## Sus scrofa Fibronectin type III and SPRY domain-containing protein 1 (FSD1)

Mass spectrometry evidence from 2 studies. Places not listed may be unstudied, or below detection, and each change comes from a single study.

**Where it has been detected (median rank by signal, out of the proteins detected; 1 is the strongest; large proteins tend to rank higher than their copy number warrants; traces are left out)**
* cerebral cortex [#1300 of 4600 (1 study)]
* caudate nucleus [#1400 of 5100 (1 study)]
* pituitary gland [#4300 of 6400 (1 study)]